LOC123098844 (Dolichyl-diphosphooligosaccharide--protein glycosyltransferase subunit 1) in Triticum aestivum

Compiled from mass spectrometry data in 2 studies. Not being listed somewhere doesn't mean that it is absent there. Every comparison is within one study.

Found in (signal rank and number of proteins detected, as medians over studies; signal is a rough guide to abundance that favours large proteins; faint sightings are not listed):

sourdough (microbial community with Triticum aestivum) [no. 750 of 2500 (1 study)]
root [no. 1500 of 6100 (1 study)]
yeast bread (Triticum aestivum with Saccharomyces cerevisiae) [no. 720 of 1400 (1 study)]